# Nicotinamide riboside

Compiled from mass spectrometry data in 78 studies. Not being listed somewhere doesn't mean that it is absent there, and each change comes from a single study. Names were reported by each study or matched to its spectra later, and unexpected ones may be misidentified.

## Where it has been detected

  liver (Mus musculus): 7 studies
  heart (Mus musculus): 7 studies
  blood serum (Mus musculus): 5 studies
  urine (Homo sapiens): 4 studies
  cecal contents (Mus musculus): 4 studies
  blood plasma (Mus musculus): 4 studies
  feces (Homo sapiens): 3 studies
  blood plasma (Homo sapiens): 3 studies
  feces (Mus musculus): 3 studies
  skeletal muscle (Bos taurus): 2 studies
  A549 cells (Homo sapiens): 2 studies
  cerebrospinal fluid (Homo sapiens): 2 studies
  kidney (Mus musculus): 2 studies
  colon contents (Mus musculus): 2 studies
  frontal cortex (Mus musculus): 2 studies
  right ventricle (Rattus norvegicus): 2 studies
  edible part (Allium cepa): 1 study
  several tissues (Allium macrostemon): 1 study
  edible part (Allium sativum): 1 study
  whole plant (Arabidopsis thaliana): 1 study
  plant tissue (Arundina graminifolia): 1 study
  cultured cells (Bacteroides fragilis): 1 study
  plant tissue (Begonia cucullata): 1 study
  edible part (Beta vulgaris): 1 study
  plant tissue (Bletilla striata): 1 study
  plant tissue (Boehmeria nivea): 1 study
  plant tissue (Bombax ceiba): 1 study
  plant tissue (Broussonetia papyrifera): 1 study
  plant tissue (Calystegia hederacea): 1 study
  MDCK cells (Canis lupus familiaris): 1 study
  edible part (Capsicum annuum): 1 study
  plant tissue (Causonis japonica): 1 study
  plant tissue (Clematis chinensis): 1 study
  plant tissue (Coptis chinensis): 1 study
  several tissues (Coriandrum sativum): 1 study
  plant tissue (Cucurbita moschata): 1 study
  plant tissue (Dioscorea bulbifera): 1 study
  plant tissue (Erythrina variegata): 1 study
  plant tissue (Euonymus alatus): 1 study
  plant tissue (Forsythia viridissima): 1 study
  edible part (Fragaria x ananassa): 1 study
  plant tissue (Gardenia jasminoides): 1 study
  RKO cells (Homo sapiens): 1 study
  A549 cells (Homo sapiens with Rickettsia parkeri): 1 study
  liver (Homo sapiens): 1 study
  fallopian tube epithelial cells (Homo sapiens): 1 study
  ovarian cancer cells (Homo sapiens): 1 study
  amniotic fluid (Homo sapiens): 1 study
  multiple myeloma cells (Homo sapiens): 1 study
  skin-derived cells (Homo sapiens): 1 study
  lymphoblastoid cells (Homo sapiens): 1 study
  MIA PaCa-2 cells (Homo sapiens): 1 study
  edible part (Lactuca sativa): 1 study
  whole plant (Leonurus japonicus): 1 study
  plant tissue (Lonicera japonica): 1 study
  edible part (Malus domestica): 1 study
  several tissues (Marchantia polymorpha): 1 study
  plant tissue (Morella rubra): 1 study
  duodenum content (Mus musculus): 1 study
  cecal contents (Mus musculus with Clostridioides difficile): 1 study
  blood plasma (Mus musculus with Plasmodium chabaudi): 1 study
  cecum (Mus musculus with Escherichia coli): 1 study
  cecum (Mus musculus): 1 study
  lung (Mus musculus): 1 study
  cerebral cortex (Mus musculus): 1 study
  mesenchymal stem cells (Mus musculus): 1 study
  spleen B cells (Mus musculus): 1 study
  lung airways (Mus musculus): 1 study
  cecal contents (Mus musculus with Eggerthella lenta): 1 study
  large intestine contents (Mus musculus): 1 study
  large intestine contents (Mus musculus with Eggerthella lenta): 1 study
  small intestine contents (Mus musculus): 1 study
  small intestine contents (Mus musculus with Eggerthella lenta): 1 study
  cultured kidney cells (Mus musculus): 1 study
  colon mucosa (Mus musculus): 1 study
  microglia (Mus musculus): 1 study
  stomach contents (Mus musculus): 1 study
  proximal small intestine contents (Mus musculus): 1 study
  mid small intestine contents (Mus musculus): 1 study
  distal small intestine contents (Mus musculus): 1 study
  extensor digitorum longus muscle (Mus musculus): 1 study
  soleus muscle (Mus musculus): 1 study
  brain (Mus musculus): 1 study
  small cell lung cancer cells (Mus musculus): 1 study
  edible part (Musa acuminata): 1 study
  edible part (Ocimum basilicum): 1 study
  plant tissue (Oenanthe javanica): 1 study
  plant tissue (Ormosia hosiei): 1 study
  several tissues (Osmanthus fragrans): 1 study
  rumen fluid (Ovis aries): 1 study
  plant tissue (Passiflora edulis): 1 study
  plant tissue (Perilla frutescens): 1 study
  red blood cells (Plasmodium falciparum with Homo sapiens): 1 study
  plant tissue (Polygonatum cyrtonema): 1 study
  edible part (Prunus persica): 1 study
  several tissues (Pterocarpus macrocarpus): 1 study
  edible part (Pyrus communis): 1 study
  several tissues (Raphanus sativus): 1 study
  hippocampus (Rattus norvegicus): 1 study
  blood plasma (Rattus norvegicus): 1 study
  plant tissue (Robinia pseudoacacia): 1 study
  cultured cells (Saccharomyces cerevisiae): 1 study
  plant tissue (Salix chienii): 1 study
  plant tissue (Scutellaria barbata): 1 study
  plant tissue (Sedum alfredii): 1 study
  plant tissue (Sesbania cannabina): 1 study
  plant tissue (Solanum nigrum): 1 study
  edible part (Solanum tuberosum): 1 study
  several tissues (Solidago canadensis): 1 study
  edible part (Spinacia oleracea): 1 study
  whole plant (Taraxacum mongolicum): 1 study
  plant tissue (Vachellia farnesiana): 1 study
  feces (microbial community): 1 study
  feces (microbial community with Mus musculus): 1 study
  small intestine lumen (microbial community with Homo sapiens): 1 study
  stool (microbial community with Homo sapiens): 1 study
  feces (microbial community with Homo sapiens): 1 study

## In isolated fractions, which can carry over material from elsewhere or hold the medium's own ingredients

  cultured cells, culture medium (Eggerthella lenta): 1 study
  cardiac fibroblasts, culture medium (Homo sapiens): 1 study
  heart interstitial fluid, interstitial fluid (Mus musculus): 1 study
  kidney interstitial fluid, interstitial fluid (Mus musculus): 1 study
  liver interstitial fluid, interstitial fluid (Mus musculus): 1 study
  lung interstitial fluid, interstitial fluid (Mus musculus): 1 study
  mesenchymal stem cells, cytosol (Mus musculus): 1 study
  mesenchymal stem cells, mitochondria (Mus musculus): 1 study
  culture medium (microbial community with Mus musculus): 1 study

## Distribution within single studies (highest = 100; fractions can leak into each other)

  Mus musculus: cerebral cortex 100, olfactory bulb 85, cerebellum 81, basal ganglia 80, down to hypothalamus 45
  Mus musculus: kidney 100, liver 22, heart 18, lung 16
  Mus musculus: kidney interstitial fluid interstitial fluid 100, liver interstitial fluid interstitial fluid 49, heart interstitial fluid interstitial fluid 33, lung interstitial fluid interstitial fluid 24

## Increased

  doxycycline (endogenous NRF2 knockdown, full-length NRF2 rescue) vs no doxycycline [human A549 lung cancer cells with doxycycline-inducible NRF2 shRNA and shRNA-resistant full-length NRF2]: 2.2x (n=4)
  DSM 2243 culture vs uninoculated medium, both with 0 mM acetate at 50 h [culture supernatant of Eggerthella lenta in defined EDM1 medium]: quantified only in DSM 2243 0 mM (n=3)
  AB8n2 culture vs uninoculated medium, both with 0 mM acetate at 50 h [culture supernatant of Eggerthella lenta in defined EDM1 medium]: quantified only in AB8n2 0 mM (n=3)
  Valencia culture vs uninoculated medium, both with 0 mM acetate at 50 h [culture supernatant of Eggerthella lenta in defined EDM1 medium]: quantified only in Valencia 0 mM (n=3)
  DSM 2243 culture vs uninoculated medium, both with 10 mM acetate at 50 h [culture supernatant of Eggerthella lenta in defined EDM1 medium]: 34x (n=3); this study has 3 more such comparisons

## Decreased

  Plasmodium chabaudi infection vs uninfected [plasma of female NZO/HILtJ mice]: 3.2x (n=10)
  amoxicillin vs vehicle [luminal contents of the cecum of C57BL/6 mice]: 2.9x (n=6)
  amoxicillin vs vehicle [luminal contents of the colon of C57BL/6 mice]: 2.4x (n=5)
  high-cellulose purified diet with 8% inulin vs low-fiber purified diet, both with anti-PD-1 [feces of female C57BL/6J mice bearing subcutaneous tumors]: 1.8x (n=6)
  pasture-finished vs grain-finished [cooked pectoralis profundus muscle of Black Angus cattle]: 2.5x (n=18)

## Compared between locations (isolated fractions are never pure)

  kidney vs heart [Mus musculus]: 3.7x higher (n=8)
  kidney vs heart interstitial fluid [Mus musculus interstitial fluid]: 2.3x higher (n=8)